Homo sapiens CARD19 Caspase recruitment domain-containing protein 19

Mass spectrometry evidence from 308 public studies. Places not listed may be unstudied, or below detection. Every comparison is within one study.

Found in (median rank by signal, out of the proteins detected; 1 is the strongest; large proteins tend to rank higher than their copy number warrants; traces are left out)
- occipital artery  rank 680 of 4200 (1 study)
- type 2 skeletal muscle fibers  rank 550 of 1900 (1 study)
- temporal artery  rank 860 of 4200 (1 study)
- type 1 skeletal muscle fibers  rank 590 of 1900 (1 study)
- hepatic stellate cells  rank 1700 of 6400 (1 study)
- skeletal muscle fibers  rank 1100 of 2500 (2 studies, 1000 to 1200)
- leukemic stem/progenitor cells  rank 2000 of 7800 (1 study)
- cultured adipocytes  rank 1800 of 6000 (1 study)
- heart  rank 1600 of 4300 (2 studies, 1300 to 2000)
- microglia  rank 2100 of 7200 (1 study)
- U-87 MG cells  rank 2100 of 7400 (3 studies, 1900 to 3500)
- RH36 cells  rank 1600 of 4300 (1 study)
- mobilized peripheral blood CD34+ cells  rank 2300 of 8300 (1 study)
- IMR-90 cells  rank 2200 of 7500 (1 study)
- colon goblet cells  rank 2100 of 6800 (1 study)
- OV231 cells  rank 2300 of 7200 (1 study)
- NCI-H660 cells  rank 2700 of 9500 (1 study)
- soleus muscle  rank 1900 of 4700 (2 studies, 1800 to 2000)
- adrenal gland  rank 2400 of 6300 (3 studies, 2200 to 3600)
- left atrial appendage  rank 1400 of 2200 (1 study)
- lung endothelial cells  rank 2800 of 8500 (1 study)
- HT-1080 cells  rank 2600 of 6900 (2 studies, 2200 to 2900)
- liver sinusoidal endothelial cells  rank 2600 of 6800 (1 study)
- cardiac endothelial cells  rank 2900 of 8400 (1 study)
- brown adipocytes  rank 1700 of 3100 (1 study)
- CD4+ T cells  rank 2800 of 7700 (2 studies, 2100 to 3500)
- iPSC-derived macrophages  rank 2700 of 7200 (2 studies, 2200 to 3200)
- liver endothelial cells  rank 2900 of 8400 (1 study)
- interventricular septum  rank 2300 of 5400 (1 study)
- MDA-MB-231 cells  rank 2700 of 7000 (7 studies, 2200 to 4200)
- kidney cortex  rank 2500 of 6200 (1 study)
- kidney endothelial cells  rank 3000 of 8500 (1 study)
- alveolar type 2 epithelial cells  rank 1600 of 2600 (1 study)
- iPSC-derived microglia  rank 2700 of 6700 (2 studies, 2600 to 2700)
- heart left ventricle  rank 2700 of 6800 (2 studies, 1900 to 3500)
- valve interstitial cells  rank 2800 of 7600 (1 study)
- platelets  rank 2000 of 3500 (3 studies, 1800 to 2000)
- transplanted colon organoids  rank 2300 of 4700 (1 study)
- skeletal muscle  rank 2100 of 4200 (5 studies, 1500 to 3200)
- colon organoids  rank 2900 of 7500 (1 study)
- synovial fibroblasts  rank 2600 of 6000 (1 study)
- aortic endothelial cells  rank 3200 of 8600 (1 study)
- KM12 cells  rank 2800 of 6700 (1 study)
- left ventricle  rank 2400 of 5000 (5 studies, 2200 to 3300)
- HSMM-C3 cells  rank 2200 of 4100 (1 study)
- skin mast cells  rank 1900 of 2900 (1 study)
- adipose tissue mast cells  rank 1900 of 3000 (1 study)
- breast tumor  rank 2400 of 4600 (3 studies, 1800 to 2800)
- peripheral blood mononuclear cells  rank 2800 of 6500 (2 studies, 1600 to 4000)
- hepatocytes  rank 2400 of 4800 (4 studies, 2300 to 2800)
- bone marrow mesenchymal stromal cells  rank 2500 of 4800 (2 studies, 2200 to 2700)
- brain endothelial cells  rank 3300 of 8500 (1 study)
- left ventricle myocardium  rank 1900 of 2800 (1 study)
- prostate tumor orthograft (Homo sapiens with Mus musculus)  rank 1900 of 3000 (1 study)
- endothelial colony forming cells  rank 3300 of 8300 (1 study)
- CD4+ CAR-T cells  rank 2600 of 5100 (1 study)
- carotid atherosclerotic plaque  rank 2400 of 4400 (1 study)
- peripheral blood AML blasts  rank 2700 of 5500 (1 study)
- AML cells  rank 2800 of 6000 (1 study)
- kidney  rank 2000 of 3200 (1 study)
- THP-1 macrophages (Homo sapiens with Vaccinia virus)  rank 3100 of 7200 (1 study)
- MCF7 cells  rank 3100 of 7500 (8 studies, middle half 2700 to 3700)
- blood outgrowth endothelial cells  rank 3400 of 8300 (1 study)
- monocyte-derived macrophages  rank 2800 of 5700 (7 studies, 1200 to 3500)
- HUVEC  rank 3500 of 8900 (2 studies, 3400 to 3600)
- meninges  rank 2100 of 3100 (1 study)
- MIA PaCa-2 cells  rank 3000 of 6400 (4 studies, 2500 to 3300)
- BT-549 cells  rank 3100 of 7000 (1 study)
- colorectal tumor  rank 3700 of 10000 (1 study)
- enteroids  rank 3000 of 6300 (1 study)
- prostate cancer cells  rank 3800 of 9600 (1 study)
- SW1463 cells  rank 3600 of 8600 (1 study)
- skull bone marrow  rank 2600 of 4300 (1 study)
- glioma stem cells  rank 3300 of 7000 (1 study)
- GAMG cells  rank 3300 of 7400 (1 study)
- HaCaT cells  rank 3700 of 9000 (2 studies, 2900 to 4500)
- skin tumor  rank 3200 of 6500 (1 study)
- craniopharyngioma  rank 2900 of 5300 (1 study)
- A431 cells  rank 3500 of 7900 (3 studies, 3000 to 5300)
- A375R cells  rank 3000 of 5600 (1 study)
- SK-MEL-28 cells  rank 4100 of 11000 (1 study)
- astrocytes (Homo sapiens with Human immunodeficiency virus 1 with Severe acute respiratory syndrome coronavirus 2)  rank 3000 of 5600 (1 study)
- SNU-423 cells  rank 3300 of 6600 (1 study)
- astrocytes (Homo sapiens with Severe acute respiratory syndrome coronavirus 2)  rank 3000 of 5600 (1 study)
- PC-3 cells  rank 3500 of 7500 (5 studies, 3100 to 4200)
- myotubes  rank 2900 of 4800 (1 study)
- pericytes (Homo sapiens with Severe acute respiratory syndrome coronavirus 2)  rank 3300 of 6500 (1 study)
- THP-1 macrophages  rank 3100 of 5500 (5 studies, 2700 to 3200)
- 2-cell embryo  rank 3200 of 6100 (1 study)
- cholangiocytes  rank 3600 of 7500 (1 study)
- liver  rank 3200 of 5800 (4 studies, 2600 to 3900)
- pericytes (Homo sapiens with Human immunodeficiency virus 1 with Severe acute respiratory syndrome coronavirus 2)  rank 3400 of 6500 (1 study)
- RD cells  rank 3700 of 7700 (2 studies, 3100 to 4300)
- articular chondrocytes  rank 3600 of 7200 (1 study)
- peripheral blood leukocytes  rank 2700 of 4100 (1 study)
- thoracic aorta  rank 3500 of 6800 (1 study)
- A375 cells  rank 3400 of 6500 (8 studies, middle half 3400 to 4300)
- AML blasts  rank 3000 of 5000 (1 study)
- MV4-11 cells  rank 3700 of 7400 (3 studies, 3700 to 3900)
- PEO1 cells  rank 3400 of 6300 (1 study)
- keratinocytes  rank 2800 of 4300 (1 study)
- peripheral blood leukemia cells  rank 3300 of 5600 (3 studies, 2600 to 3400)
- HEK293T cells (Homo sapiens with Severe acute respiratory syndrome coronavirus 2)  rank 3100 of 5200 (1 study)
- SW480 cells  rank 3500 of 6500 (5 studies, 2700 to 4000)
- bile duct  rank 3000 of 4600 (1 study)
- pelvis bone marrow  rank 3200 of 5500 (1 study)
- HFF-1 cells (Homo sapiens with Human betaherpesvirus 5)  rank 3100 of 5100 (1 study)
- RCC4 cells  rank 3500 of 6300 (1 study)
- pericytes  rank 3500 of 6500 (1 study)
- astrocytes  rank 3300 of 5600 (1 study)
- fibroblasts  rank 3500 of 6100 (2 studies, 3000 to 3900)
- EBC-1 cells  rank 3700 of 7100 (1 study)
- OCI-AML3 cells  rank 2900 of 4300 (1 study)
- coronary artery endothelial cells  rank 3100 of 4800 (1 study)
- melanoma  rank 3500 of 6100 (2 studies, 3200 to 3800)
- HFF-1 cells  rank 3300 of 5400 (3 studies, 2600 to 4700)
- T cells  rank 3200 of 5100 (1 study)
- pancreas  rank 3600 of 6300 (2 studies, 3300 to 3900)
- organotypic epidermis  rank 3700 of 6700 (1 study)
- prostate cancer organoids  rank 3800 of 7100 (1 study)
- patient-derived tumoroids  rank 3700 of 6600 (1 study)
- HCT116 cells  rank 4200 of 8300 (5 studies, 3300 to 6600)
- CD8+ CAR-T cells  rank 3700 of 6400 (1 study)
- stem cell-derived islets  rank 3200 of 4700 (1 study)
- T47D cells  rank 3900 of 6900 (1 study)
- iPSC-derived astrocytes  rank 3600 of 6000 (2 studies, 3600 to 3700)
- myocardium  rank 3700 of 6000 (1 study)
- MRC-5 cells (Homo sapiens with Simian adenovirus Y25 with Severe acute respiratory syndrome coronavirus 2)  rank 3600 of 5900 (1 study)
- RPE1 cells  rank 3400 of 5100 (2 studies, 3200 to 3600)
- ovarian tumor  rank 4300 of 8100 (2 studies, 3700 to 4900)
- LNCaP cells  rank 4500 of 8800 (1 study)
- induced pluripotent stem cells  rank 4200 of 7900 (2 studies, 3200 to 5200)
- granulosa cells  rank 3600 of 5700 (1 study)
- right atrium  rank 3500 of 5200 (2 studies, 3300 to 3600)
- LX-2 cells  rank 4100 of 7300 (2 studies, 3500 to 4600)
- CD34+ hematopoietic stem/progenitor cells  rank 4000 of 7000 (1 study)
- iPSC-derived cardiomyocytes  rank 3900 of 6500 (3 studies, 3800 to 5800)
- vertebra bone marrow  rank 3600 of 5400 (1 study)
- PSN1 cells  rank 4600 of 8900 (1 study)
- 22Rv1 cells  rank 3900 of 6300 (4 studies, 1000 to 4600)
- germinal vesicle oocytes  rank 3800 of 6000 (1 study)
- HepG2 cells  rank 4500 of 8400 (4 studies, 4100 to 5100)
- HCCLM3 cells  rank 3800 of 5800 (1 study)
- tumor pericytes  rank 3700 of 5600 (1 study)
- GSC456 glioblastoma stem cells  rank 4100 of 7000 (1 study)
- MRC-5 cells  rank 3800 of 5900 (1 study)
- A-498 cells  rank 4300 of 7400 (1 study)
- H1299 cells  rank 4300 of 7500 (2 studies, 4100 to 4500)
- HFFF-TERT fibroblasts (Homo sapiens with Human betaherpesvirus 5)  rank 4400 of 7800 (1 study)
- Caco-2 cells  rank 3600 of 5200 (1 study)
- OECM-1 cells  rank 4100 of 6700 (1 study)
- WM239A cells  rank 4300 of 7200 (1 study)
- KYSE-270 cells  rank 4600 of 8300 (1 study)
- bronchial epithelial cells (Homo sapiens with Severe acute respiratory syndrome coronavirus 2)  rank 3700 of 5400 (1 study)
- NCI-H1975 cells  rank 4500 of 7900 (1 study)
- U2OS cells  rank 4400 of 7400 (5 studies, 2100 to 5900)
- A549 cells (Homo sapiens with Simian adenovirus Y25 with Severe acute respiratory syndrome coronavirus 2)  rank 4100 of 6400 (1 study)
- SK-MEL-2 cells  rank 4600 of 8000 (1 study)
- lung  rank 4800 of 8800 (3 studies, 3200 to 5000)
- mesenchymal stem cells  rank 4500 of 7500 (1 study)
- induced neurons  rank 4500 of 7600 (1 study)
- Calu-3 cells  rank 4400 of 7400 (1 study)
- NCI-H2030 cells  rank 4600 of 7900 (1 study)
- A549 cells  rank 4500 of 7400 (11 studies, middle half 3900 to 4900)
- OV81.2 cells  rank 4400 of 7200 (1 study)
- HT-29 cells  rank 4700 of 8300 (4 studies, 2400 to 5000)
- TIG-3 cells  rank 4200 of 6700 (1 study)
- MCF7 and T47D cells  rank 4500 of 7400 (1 study)
- A549-ACE2 cells (Homo sapiens with Severe acute respiratory syndrome coronavirus 2)  rank 3900 of 5700 (1 study)
- liver spheroids  rank 4000 of 5900 (1 study)
- kidney tubular epithelial cells  rank 5000 of 9200 (1 study)
- colorectal cancer organoids  rank 4200 of 6400 (1 study)
- KG-1 cells  rank 4100 of 6000 (1 study)
- Huh7 cells  rank 4500 of 7400 (3 studies, 3800 to 7100)
- A549-ACE2 cells (Homo sapiens with Severe acute respiratory syndrome-related coronavirus)  rank 4000 of 5700 (1 study)
- bone marrow plasma cells  rank 4100 of 5900 (1 study)
- MM1 cells  rank 4300 of 6400 (2 studies, 3900 to 4700)
- brain microvascular endothelial cells  rank 4400 of 6500 (2 studies, 3600 to 5100)
- fibroblasts (Homo sapiens with Human betaherpesvirus 5)  rank 4500 of 6900 (1 study)
- skin organoid epidermis  rank 4600 of 7100 (1 study)
- MD55A3 cells  rank 4800 of 7700 (1 study)
- intestinal organoid monolayers (Homo sapiens with microbial community)  rank 4300 of 6300 (1 study)
- Mast97 cells  rank 5100 of 8700 (1 study)
- BE(2)-C cells  rank 4800 of 7400 (1 study)
- synovial membrane  rank 4600 of 7000 (1 study)
- N/TERT-1 keratinocytes  rank 4600 of 6900 (1 study)
- Hep3B2.1-7 cells  rank 4500 of 6600 (1 study)
- OVCAR-3 cells  rank 5200 of 8700 (2 studies, 4800 to 5700)
- SU.86.86 cells  rank 5000 of 7900 (1 study)
- SH-SY5Y cells  rank 5200 of 8700 (3 studies, 4600 to 6000)
- GP2d cells  rank 4600 of 6700 (1 study)
- ARPE-19 cells  rank 5100 of 8300 (1 study)
- 1321N1 cells  rank 5900 of 11000 (1 study)
- cultured cancer cells  rank 5200 of 8300 (1 study)
- lentoid bodies  rank 5300 of 8700 (1 study)
- LS1034 cells  rank 5100 of 7900 (1 study)
- A549 cells (Homo sapiens with Influenza A virus)  rank 5300 of 8600 (3 studies, 3600 to 5600)
- pancreatic tumor  rank 5200 of 8200 (2 studies, 4800 to 5600)
- H441 cells  rank 5100 of 7700 (2 studies, 4800 to 5400)
- Calu-3 cells (Homo sapiens with Severe acute respiratory syndrome coronavirus 2)  rank 5000 of 7400 (1 study)
- head and neck squamous cell carcinoma tumor  rank 5600 of 9200 (1 study)
- BLM cells  rank 5200 of 7700 (1 study)
- HEK293T cells  rank 5400 of 8500 (3 studies, 3100 to 6000)
- MCF10A cells  rank 5100 of 7400 (3 studies, 3100 to 5800)
- SK-MEL-147 cells  rank 5300 of 8000 (1 study)
- Flp-In T-REx 293 cells  rank 5600 of 8300 (1 study)
- MDA-MB-468 cells  rank 6400 of 11000 (1 study)
- HEK293 cells  rank 5600 of 8200 (5 studies, 4700 to 7300)
- MAST109 cells  rank 5900 of 8700 (1 study)
- D283 Med cells  rank 6200 of 9600 (1 study)
- SNU-C5 cells (Homo sapiens with Escherichia coli)  rank 6100 of 9100 (1 study)
- DLD-1 cells  rank 6200 of 9300 (2 studies, 5900 to 6600)
- LS180 cells  rank 6700 of 11000 (1 study)
- KCNR cells  rank 6000 of 8700 (1 study)
- trophectoderm-like cells  rank 6000 of 8600 (1 study)

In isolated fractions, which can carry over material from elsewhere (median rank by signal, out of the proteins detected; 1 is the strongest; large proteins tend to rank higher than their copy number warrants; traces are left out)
- IMR-90 cells, insoluble fraction  rank 650 of 7300 (1 study)
- NCI-H358 tumoroids, extracellular matrix extract  rank 490 of 2500 (1 study)
- foreskin fibroblasts, nucleus  rank 820 of 4500 (1 study)
- HCT116 cells, mitochondria  rank 650 of 2700 (1 study)
- U2OS cells, chromatin  rank 760 of 3100 (1 study)
- MDA-MB-231 cells, nucleus  rank 1200 of 4600 (1 study)
- glioblastoma cells, mitochondria-associated membranes  rank 1600 of 7500 (1 study)
- iPSC-derived cardiac fibroblast matrix, decellularized extracellular matrix  rank 1400 of 5700 (1 study)

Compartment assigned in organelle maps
- mitochondrion  U2OS cells, NCI-H1568 cells, NCI-H1975 cells, NCI-H2009 cells, NCI-H727 cells, MRC-5 cells, fibroblasts, HFFF2 cells, SGBS adipocytes, THP-1 cells, A549 cells

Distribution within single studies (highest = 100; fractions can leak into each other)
- pleura cancer cell lines 100, thyroid cancer cells 76, skin cancer cell lines 64, soft tissue cancer cell lines 60, down to bone cancer cell lines 33
- COG-LL-394h cells 100, TALL-104 cells 86, Kasumi-10 cells 80, TMD5 cells 79, down to REH cells 35
- SNU-387 cells 100, HLE cells 46, HepG2 cells 25, HLF cells 22, down to Hep3B cells 2
- SNU-387 cells 100, HLE cells 47, HepG2 cells 25, HLF cells 22, down to Hep3B cells 2
- GIN8 cells 100, astrocytes 99, GIN28 cells 77, GIN31 cells 47
- fractions of MDA-MB-231 cells: blebbisomes 100, motile vesicles 55, large extracellular vesicles 26

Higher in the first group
- human ASC/TERT1 adipose-derived mesenchymal stem cells carrying an empty vector | osteogenic induction for 14 days vs growth medium (day 0), mock control cells | 1.7× (n=3)
- human bone marrow-derived mesenchymal stromal cells expanded in culture | adipogenic differentiation (14 days) vs undifferentiated | 2.1× (n=5)
- surgically resected breast tissue from patients with triple-negative breast cancer | triple-negative breast tumor vs matched adjacent non-tumor tissue | 1.6× (n=9)
- cultured human cells | covalent PIN1 inhibitor CL41 vs DMSO | 1.4× (n=2)
- cultured human cells | covalent PIN1 inhibitor CL71 vs DMSO | 1.4× (n=2)
- cultured human cells | covalent PIN1 inhibitor CL74 vs DMSO | 1.4× (n=2)
- human neocortex-derived neuroepithelial stem cell cultures | 60 days of differentiation vs undifferentiated stem cells | 3.8× (n=3)
- human neocortex-derived neuroepithelial stem cell cultures | 90 days of differentiation vs undifferentiated stem cells | 4.4× (n=3)
- human neocortex-derived neuroepithelial stem cell cultures | 120 days of differentiation vs undifferentiated stem cells | 2.6× (n=2)
- human EW-7 Ewing sarcoma cells with doxycycline-inducible EWSR1-FLI1 shRNA | doxycycline-induced EWSR1-FLI1 knockdown vs untreated | 1.7× (n=3)
- microdissected parenchymal regions of pancreas from pancreatic ductal adenocarcinoma patients | neoplastic parenchyma vs histologically healthy acinar parenchyma | 2.2× (n=9)
- human HEK293 cells | ATP5F1B knockout vs wild type | quantified only in ATP5F1B KO (n=3)
- human HEK293 wild-type cells | hypoxia (1% O2, 1 week) vs normoxia (21% O2) | 1.7× (n=3)
- human HEK293T cells | TIMMDC1 knockout vs wild type | 1.8× (n=3)
- differentiated human HepaRG liver cells | 10 µM tebufenpyrad vs DMSO, 24 h | 1.9× (n=3)
- human HL-60 acute myeloid leukemia cells | venetoclax-azacitidine resistant subline vs parental | 2.3× (n=4)
- human HMC3 microglial cells | Torin2 (24 h) vs DMSO | 1.6× (n=3)
- human HT-1080 fibrosarcoma cells | RSL3 vs vehicle (DMSO) | 1.4× (n=3)
- human HT29 colorectal cancer cells | PHD2 and GSTP1 double knockout vs control | 2.2× (n=3)
- NP-40-insoluble fraction of human IMR90 lung fibroblasts | replicative senescent vs proliferative | 1.7× (n=4)
- NP-40-insoluble fraction of human IMR90 lung fibroblasts | replicative senescent vs proliferative, both ATP-supplemented | 1.5× (n=4)
- proliferative early-passage human IMR90 lung fibroblasts | Inflachromene (5 days) vs untreated | 2× (n=3)
- human iPSC-derived cells carrying doxycycline-inducible NGN2, cultured feeder-free | day 7 of neuronal induction vs undifferentiated iPSCs | 1.6× (n=3)
- human iPSC-derived cardiomyocytes | day 60 vs day 5 of maturation, wild type | quantified only in WT day 60 flat (n=3)
- human iPSC-derived cardiomyocytes | day 60 vs day 5 of maturation, cTnC D65A mutant | quantified only in D65A day 60 flat (n=3)
- human Ff-I01 iPSCs differentiated into hepatocyte-like cells in 2D culture | day 13 of differentiation vs day 0 iPSCs | 2.3× (n=3)
- human Ff-I01 iPSCs differentiated into hepatocyte-like cells in 2D culture | day 17 of differentiation vs day 0 iPSCs | 5.6× (n=2)
- human Ff-I01 iPSCs differentiated into hepatocyte-like cells in 2D culture | day 21 of differentiation vs day 0 iPSCs | 4.1× (n=3)
- human JeKo-1 mantle cell lymphoma cells with CRISPR activation | CTL019 CAR-T cells (3 days) vs no CAR-T cells, non-targeting control | 1.8× (n=3)
- human MDA-MB-231 breast cancer cells | palbociclib (7 days) vs DMSO, in serum-containing medium | 1.5× (n=2)
- human MDA-MB-231 breast cancer cells | palbociclib (7 days) vs DMSO, serum-free medium for the last 24 h | 1.3× (n=3)
- human pancreatic ductal adenocarcinoma cells | sotorasib (5 days) vs DMSO | 1.8× (n=3)
- human PaTu-8902 pancreatic cancer cells | 5 uM brequinar (24 h) vs DMSO | 1.4× (n=3)
- human PaTu-8902 pancreatic cancer cells | 500 nM brequinar (7 days) vs DMSO | 1.4× (n=3)
- human PaTu-8988T pancreatic cancer cells | 500 nM brequinar (24 h) vs DMSO | 1.4× (n=3)
- human PaTu-8988T pancreatic cancer cells | 5 uM brequinar (24 h) vs DMSO | 1.5× (n=3)
- human SH-SY5Y neuroblastoma cells | heterozygous USP7 knockout vs wild type, undifferentiated | 2.8× (n=3)
- human SH-SY5Y neuroblastoma cells | differentiated vs undifferentiated, wild type | 1.8× (n=3)
- human SH-SY5Y neuroblastoma cells | differentiation for 10 days vs undifferentiated, wild type | 1.8× (n=3)
- human SK-MEL-2 melanoma cells | CDS2 knockout vs control sgRNA | 1.8× (n=4)
- PMA-differentiated human THP-1 macrophages vs human THP-1 cells | PMA-differentiated M0 macrophages vs undifferentiated THP-1 monocytes | 4.1× (n=3)
- human U1 promonocytic cells latently infected with HIV-1 | prostratin vs untreated | 1.3× (n=3)
- human UM-Chor1 chordoma cells expressing Cas9 | TBXT-inhibiting DARPin D4 vs control DARPin E3_5, both with non-targeting sgRNA | 1.6× (n=3)

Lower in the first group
- human Calu-3 cells | SARS-CoV-2 infection (24 h) vs mock | 1.4× (n=3)
- human neural stem cells differentiated in culture for 14 days vs human neural stem cells in culture | 14 days of differentiation (PBS) vs undifferentiated | 1.8× (n=3)
- human H460 lung cancer cells | TM9SF2 knockdown vs non-targeting shRNA control | 2× (n=3)
- human induced pluripotent stem cells 201B7 vs human dermal fibroblasts HDF1388 in culture | iPSC 201B7 vs parental dermal fibroblasts | 4.5× (n=3)
- decellularized extracellular matrix deposited by iPSC-derived cardiac fibroblasts | pro-fibrotic conditions (no bFGF, higher seeding density) vs control (bFGF) | 2.4× (n=3)
- human ReNcell neural stem cells differentiated into neurons | day 18 vs day 0 of neuronal induction, 3D culture | 1.6× (n=2)
- human RPE1 cells arrested in G1 with palbociclib | palbociclib alone (enlarged) vs palbociclib plus Torin1 for 6 days | 1.4× (n=3)
- human U251 glioblastoma cells under continuous temozolomide treatment | temozolomide for 6 days vs untreated | 3.1× (n=5)
- tissue-engineered human veins | reconditioning with whole blood vs decellularized | 1.4× (n=15)

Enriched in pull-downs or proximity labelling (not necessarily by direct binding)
- anti-FLAG pull-downs of mitochondria from human HEK293 Flp-In T-REx cells | FLAG-TOM20 pull-down vs control pull-down | 7.9× (n=4)
- anti-Flag pull-downs from human HEK293T cells | Flag-p62 pull-down vs empty vector pull-down | quantified only in Flag-p62 (n=3)
- anti-FLAG pull-downs from mitochondria of human HEK293T cells | TOMM22-FLAG pull-down vs empty vector pull-down, both after tBu-PhoX crosslinking | quantified only in TOMM22-FLAG crosslinked (n=5)
- primary high-grade serous ovarian cancer cells derived from patient ascites and cultured ex vivo | 3D spheres enriched for cancer stem cells vs adherent 2D culture | 1.9× (n=10)
- APEX2 proximity-labelling streptavidin pull-downs from human U2OS Flp-In T-REx cells expressing mitochondria-anchored FRB-FIS1 | APEX2-ULK1 wild type vs APEX2 alone, both tethered to mitochondria | quantified only in ULK1 wild-type (n=3)

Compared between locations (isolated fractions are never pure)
- Homo sapiens CD4+ T cells | membrane/organelle fraction vs cytosol, resting cells | 1.9× higher (n=3)
- cortical brain tissue of healthy adult humans | isolated cerebral vessels vs bulk cortical tissue | 6.2× higher (n=4)
- Homo sapiens foreskin fibroblasts | nuclear vs cytoplasmic fraction, mock-infected | quantified only in Nucleus mock (n=3)
- Homo sapiens | immortalized HCMEC/D3 cells vs primary HBMVEC | 1.7× higher (n=3)
- Homo sapiens | HepG2 cells vs PH5CH hepatocytes | 1.5× higher (n=3)